Title: DIAPH3 Protein diaphanous homolog 3 in Homo sapiens (entries 1 to 208 of 417)

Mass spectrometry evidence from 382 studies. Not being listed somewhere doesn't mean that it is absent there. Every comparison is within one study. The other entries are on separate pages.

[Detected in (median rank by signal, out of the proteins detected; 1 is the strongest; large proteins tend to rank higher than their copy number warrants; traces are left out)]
  LM2 cells  no. 600 of 7400 (1 study)
  KM12SM cells  no. 590 of 6700 (1 study)
  KM12C cells  no. 880 of 6800 (1 study)
  fibroblasts (Homo sapiens with Murine respirovirus)  no. 1000 of 7300 (1 study)
  1BR3-hTERT cells  no. 1100 of 7400 (1 study)
  HLE-B3 cells  no. 930 of 4600 (1 study)
  MDA-MB-231-LM2 cells  no. 1000 of 5600 (1 study)
  NT2-D1 cells  no. 1000 of 4800 (1 study)
  HaCaT cells (Homo sapiens with Human alphaherpesvirus 1)  no. 1100 of 5800 (1 study)
  OVCAR-8 cells  no. 1300 of 6600 (1 study)
  SaOS-2 cells  no. 1400 of 7000 (1 study)
  foreskin fibroblasts  no. 1500 of 7200 (1 study)
  cultured breast cell line  no. 1500 of 6900 (1 study)
  hTERT RPE-1 cells  no. 1700 of 7800 (2 studies, 1200 to 2200)
  1321N1 cells  no. 2100 of 11000 (1 study)
  T24 cells  no. 1500 of 5700 (3 studies, 980 to 4500)
  RC-K8 cells  no. 1800 of 7800 (1 study)
  HFFF-TERT fibroblasts (Homo sapiens with Vaccinia virus)  no. 1700 of 6900 (2 studies, 1600 to 1800)
  TIG-3 cells  no. 1700 of 6700 (1 study)
  SW1990 cells  no. 1700 of 7000 (1 study)
  low-grade serous ovarian cancer cells  no. 1200 of 3400 (1 study)
  MEL202 R625G-DEG cells  no. 1900 of 7900 (1 study)
  HEK293 Flp-In cells  no. 2000 of 8400 (1 study)
  trophectoderm-like cells  no. 2000 of 8600 (1 study)
  iPSC-derived neurons  no. 1700 of 5700 (2 studies, 820 to 2500)
  NALM-6 cells  no. 2000 of 8100 (1 study)
  HaCaT cells  no. 1900 of 7100 (4 studies, 1100 to 5700)
  KBM-7 cells  no. 2000 of 7500 (1 study)
  A1847 cells  no. 1500 of 4400 (1 study)
  giant cell tumor of bone cells  no. 2000 of 7000 (1 study)
  HFFF-TERT fibroblasts  no. 2000 of 6900 (2 studies, 1900 to 2200)
  fibroblasts  no. 2100 of 7300 (3 studies, 1000 to 4400)
  trophoblast stem cells  no. 1800 of 5200 (2 studies, 1200 to 2400)
  Flp-In 293 cells  no. 2200 of 7700 (1 study)
  MDA-MB-468 cells  no. 2000 of 6700 (3 studies, 1600 to 2800)
  luminal progenitor cells  no. 1900 of 5800 (1 study)
  embryoid bodies  no. 2200 of 7200 (1 study)
  RPTEC/TERT1 cells  no. 1600 of 4000 (1 study)
  U1 cells (Homo sapiens with Human immunodeficiency virus 1)  no. 2100 of 6400 (1 study)
  OV81.2 cells  no. 2200 of 7200 (1 study)
  MDA-MB-231 cells  no. 2000 of 5800 (20 studies, middle half 1500 to 3300)
  OCI-Ly1 cells  no. 2400 of 7900 (1 study)
  Panc 10.05 cells  no. 2000 of 5500 (1 study)
  MIA PaCa-2 cells  no. 2200 of 6500 (6 studies, 980 to 4900)
  podocytes  no. 1400 of 2700 (2 studies, 1200 to 1700)
  AC16 cells (Homo sapiens with Severe acute respiratory syndrome coronavirus 2)  no. 1800 of 4400 (1 study)
  bone marrow stromal stem cells  no. 1700 of 3700 (1 study)
  BLM cells  no. 2500 of 7700 (1 study)
  soleus muscle  no. 2200 of 5800 (1 study)
  kidney tubular epithelial cells  no. 2800 of 9200 (1 study)
  D283 Med cells  no. 2900 of 9600 (1 study)
  PEO1 cells  no. 2300 of 6300 (1 study)
  SNU-C5 cells (Homo sapiens with Escherichia coli)  no. 2800 of 9100 (1 study)
  Flp-In T-REx 293 cells  no. 2700 of 8300 (1 study)
  triple-negative breast cancer cells  no. 1500 of 2300 (1 study)
  osteosarcoma cells  no. 2600 of 7100 (1 study)
  NCI-H929 cells  no. 2900 of 8500 (1 study)
  PL-21 cells  no. 2400 of 5700 (1 study)
  22Rv1 cells  no. 2500 of 6000 (3 studies, 2000 to 4100)
  AC16 cells  no. 2600 of 6500 (2 studies, 2300 to 2800)
  LS1034 cells  no. 2900 of 7900 (1 study)
  CHME3 cells  no. 2000 of 3800 (1 study)
  SNU-C5 cells  no. 2900 of 8000 (1 study)
  SW480 cells  no. 3000 of 7900 (5 studies, 360 to 5000)
  astrocytes  no. 1600 of 2400 (1 study)
  T47D cells  no. 2500 of 5600 (1 study)
  HEK293T cells  no. 2700 of 6300 (24 studies, middle half 2100 to 3200)
  HFFF-TERT fibroblasts (Homo sapiens with Human betaherpesvirus 5)  no. 2700 of 6200 (1 study)
  SW620 cells  no. 2900 of 7300 (2 studies, 770 to 5100)
  AML cells  no. 2600 of 5700 (1 study)
  A549 cells (Homo sapiens with Simian adenovirus Y25 with Severe acute respiratory syndrome coronavirus 2)  no. 2700 of 6400 (1 study)
  SK-BR-3 cells  no. 2600 of 5700 (2 studies, 2200 to 3000)
  U937 cells  no. 2600 of 5800 (5 studies, 2300 to 2900)
  HT-1080 cells  no. 3200 of 8500 (2 studies, 3000 to 3400)
  LX-2 cells  no. 3000 of 7300 (2 studies, 2900 to 3100)
  HUVEC-CS cells  no. 2700 of 5900 (1 study)
  cervical squamous cell carcinoma cells  no. 2800 of 6300 (1 study)
  MRC-5 cells  no. 2100 of 3500 (1 study)
  SUM159PT cells  no. 2800 of 6400 (3 studies, 2400 to 3300)
  OCI cells  no. 1900 of 2900 (1 study)
  mesenchymal stem cells  no. 3000 of 6900 (2 studies, 2100 to 3800)
  bone marrow mesenchymal stem cells  no. 3000 of 7100 (1 study)
  placenta barrier model  no. 3000 of 7200 (1 study)
  HEK293 cells  no. 3100 of 7200 (24 studies, middle half 2600 to 4300)
  osteoblasts  no. 3000 of 7100 (1 study)
  RPE1 cells  no. 2600 of 5100 (2 studies, 2000 to 3200)
  ML-2 cells  no. 2800 of 5800 (1 study)
  LNCaP cells  no. 3500 of 8800 (1 study)
  NCI-H660 cells  no. 3700 of 9500 (1 study)
  U2OS cells  no. 3300 of 7400 (9 studies, middle half 2900 to 3800)
  SEM cells  no. 3400 of 8100 (1 study)
  LS180 cells  no. 4000 of 11000 (1 study)
  Ramos cells  no. 3100 of 6700 (2 studies, 3000 to 3200)
  BJ-5ta cells  no. 3100 of 6400 (1 study)
  tumor pericytes  no. 2900 of 5600 (1 study)
  HEK293T cells (Homo sapiens with Severe acute respiratory syndrome coronavirus 2)  no. 2800 of 5200 (1 study)
  JJN-3 cells  no. 3600 of 8400 (1 study)
  IMR-90 cells  no. 3400 of 7500 (1 study)
  cancer cell lines  no. 3200 of 6900 (2 studies, 2500 to 4000)
  HCT116 cells  no. 3400 of 7500 (10 studies, middle half 2700 to 4200)
  HAP1 cells  no. 3300 of 7200 (8 studies, middle half 2000 to 4000)
  K029A cells  no. 3200 of 6600 (1 study)
  LM3 cells  no. 2900 of 5300 (1 study)
  K562 cells  no. 3300 of 7100 (13 studies, middle half 2000 to 4100)
  T-REx-293 cells  no. 3300 of 7100 (2 studies, 2400 to 4200)
  ARPE-19 cells  no. 3600 of 8300 (1 study)
  A673 cells  no. 3200 of 6300 (1 study)
  NCI-H2030 cells  no. 3600 of 7900 (1 study)
  OV231 cells  no. 3400 of 7200 (1 study)
  THP-1 cells  no. 3100 of 6000 (4 studies, 1900 to 3900)
  293T cells (Homo sapiens with Severe acute respiratory syndrome coronavirus 2)  no. 3500 of 7600 (1 study)
  293T cells  no. 3500 of 7600 (1 study)
  PANC-1 cells  no. 3400 of 7200 (4 studies, 3000 to 6000)
  SK-MEL-28 cells  no. 4200 of 11000 (1 study)
  HL-60 cells  no. 3100 of 5600 (2 studies, 2800 to 3300)
  HSMM-C3 cells  no. 2600 of 4100 (1 study)
  PNT1A cells  no. 3000 of 5300 (1 study)
  A431 cells  no. 3700 of 7900 (1 study)
  A549-ACE2 cells (Homo sapiens with Severe acute respiratory syndrome coronavirus 2)  no. 3300 of 6300 (1 study)
  PC-3 cells  no. 3800 of 8300 (2 studies, 3700 to 3900)
  BT-549 cells  no. 3600 of 7200 (2 studies, 2800 to 4300)
  A549-ACE2 cells  no. 3300 of 6300 (1 study)
  HUVEC  no. 3500 of 6800 (2 studies, 2400 to 4600)
  KM12 cells  no. 3100 of 5500 (2 studies, 2600 to 3700)
  UM-UC-3 cells  no. 3000 of 5200 (1 study)
  A-498 cells  no. 3700 of 7400 (1 study)
  SCaBER cells  no. 3100 of 5400 (1 study)
  HFFF-TERT fibroblasts (Homo sapiens with human cytomegalovirus)  no. 3300 of 5800 (1 study)
  glioblastoma cells  no. 4000 of 8700 (2 studies, 2800 to 5200)
  induced pluripotent stem cells  no. 3800 of 7800 (11 studies, middle half 3300 to 4700)
  MEG-01 cells  no. 3700 of 7400 (1 study)
  dermal fibroblasts  no. 3100 of 4900 (2 studies, 2200 to 3900)
  A549 cells (Homo sapiens with Influenza A virus)  no. 4000 of 8600 (1 study)
  UT-7 cells  no. 3300 of 5900 (1 study)
  Huh7 cells (Homo sapiens with Severe acute respiratory syndrome coronavirus 2)  no. 3800 of 7600 (1 study)
  GP2d cells  no. 3500 of 6200 (1 study)
  iPSC-derived astrocytes (Homo sapiens with JC polyomavirus)  no. 3900 of 7600 (1 study)
  aortic smooth muscle cells  no. 3300 of 5300 (1 study)
  EGI-1 cells  no. 3400 of 5800 (1 study)
  LPS141 cells  no. 4100 of 8200 (1 study)
  Huh7 cells  no. 4100 of 7900 (6 studies, 2600 to 4800)
  HMC3 cells  no. 4100 of 8100 (2 studies, 3000 to 5300)
  HepG2 cells  no. 3700 of 6500 (2 studies, 2300 to 5100)
  MelJuSo cells  no. 3800 of 6700 (1 study)
  cultured cancer cells  no. 4200 of 8300 (1 study)
  GAMG cells  no. 4000 of 7400 (1 study)
  A375 cells  no. 4400 of 9000 (1 study)
  H1299 cells  no. 4000 of 7500 (2 studies, 3100 to 5000)
  SH-SY5Y cells  no. 4400 of 8700 (5 studies, 2900 to 6100)
  cholangiocytes  no. 4100 of 7500 (1 study)
  lymphoma cell lines  no. 4500 of 9100 (1 study)
  mesangial cells  no. 3900 of 6800 (1 study)
  OVCAR-3 cells  no. 4400 of 8700 (2 studies, 2900 to 5900)
  glioma stem cells  no. 4400 of 8500 (2 studies, 3200 to 5500)
  LNCaP AI cells  no. 3900 of 6700 (1 study)
  MOLT-4 cells  no. 3700 of 6100 (1 study)
  BT-474 cells  no. 3800 of 6100 (3 studies, 2800 to 5400)
  valve interstitial cells  no. 4300 of 7600 (1 study)
  Ewing sarcoma xenograft tumors (Homo sapiens with Mus musculus)  no. 3700 of 5600 (1 study)
  HFF-1 cells (Homo sapiens with Human betaherpesvirus 5)  no. 3500 of 5100 (1 study)
  SNU-423 cells  no. 4000 of 6600 (1 study)
  HEL92.1.7 cells  no. 3800 of 5800 (1 study)
  A549 cells  no. 4200 of 7300 (9 studies, middle half 3700 to 5000)
  Ishikawa cells  no. 4100 of 6800 (1 study)
  U251 cells  no. 4100 of 6600 (2 studies, 3800 to 4400)
  H460 cells  no. 4100 of 6500 (1 study)
  WM239A cells  no. 4300 of 7200 (1 study)
  colorectal cancer organoids  no. 4000 of 6300 (2 studies, 3700 to 4400)
  AGS cells  no. 3700 of 5300 (3 studies, 3100 to 3700)
  A549 cells (Homo sapiens with Influenza B virus)  no. 3700 of 5300 (1 study)
  hESC-derived organoids  no. 4300 of 7200 (1 study)
  cancer-associated fibroblasts  no. 4200 of 6700 (2 studies, 3900 to 4600)
  DLD-1 cells  no. 4900 of 8900 (3 studies, 3500 to 5000)
  MM.1S cells  no. 4700 of 8300 (1 study)
  SW1463 cells  no. 4800 of 8600 (1 study)
  embryonic stem cells  no. 4700 of 8100 (4 studies, 3400 to 5400)
  prostate cancer cells  no. 5100 of 9600 (1 study)
  MFM223 and MDA-MB-231 cells  no. 4400 of 6900 (1 study)
  T-ALL cells  no. 4500 of 7500 (1 study)
  Jurkat cells  no. 4500 of 7500 (3 studies, 3800 to 4800)
  dermal microvascular endothelial cells  no. 4300 of 6700 (2 studies, 3800 to 4700)
  brain endothelial cells  no. 4800 of 8500 (1 study)
  fibroblasts (Homo sapiens with human cytomegalovirus)  no. 4300 of 6600 (1 study)
  KYSE-270 cells  no. 4800 of 8300 (1 study)
  Caco-2 cells (Homo sapiens with Severe acute respiratory syndrome coronavirus 2)  no. 4600 of 7400 (1 study)
  BT-20 cells  no. 4800 of 8100 (1 study)
  BE(2)-C cells  no. 4600 of 7400 (1 study)
  Caco-2 cells  no. 4600 of 7400 (1 study)
  U-87 MG cells  no. 4800 of 7900 (2 studies, 4700 to 4800)
  HFFF2 cells (Homo sapiens with Human betaherpesvirus 5)  no. 4400 of 6800 (1 study)
  MRC-5 cells (Homo sapiens with Simian adenovirus Y25 with Severe acute respiratory syndrome coronavirus 2)  no. 4100 of 5900 (1 study)
  MCF7 cells  no. 4700 of 7600 (2 studies, 3600 to 5800)
  NCI-H1975 cells  no. 4800 of 7900 (1 study)
  KCNR cells  no. 5100 of 8700 (1 study)
  A2780 cells  no. 4800 of 7600 (2 studies, 4400 to 5200)
  Hep3B2.1-7 cells  no. 4500 of 6600 (1 study)
  pancreatic cancer cells  no. 4700 of 7000 (2 studies, 3900 to 5400)
  HT-29 cells  no. 5100 of 8300 (4 studies, 1000 to 6100)
  MV4-11 cells  no. 5100 of 8100 (2 studies, 4300 to 5800)
  Huh7 cells (Homo sapiens with MERS coronavirus)  no. 4700 of 6900 (1 study)
  SU.86.86 cells  no. 5000 of 7900 (1 study)
  OPM-2 cells  no. 5100 of 8100 (1 study)
  iPSC-derived cardiomyocytes  no. 5300 of 8600 (2 studies, 3600 to 7000)
  melanoma cells  no. 4900 of 7400 (1 study)
  MCF10A cells  no. 5000 of 7400 (3 studies, 2100 to 5600)
  aortic endothelial cells  no. 5400 of 8600 (1 study)
  Calu-3 cells  no. 5100 of 7400 (1 study)
  Calu-3 cells (Homo sapiens with Severe acute respiratory syndrome coronavirus 2)  no. 5100 of 7400 (1 study)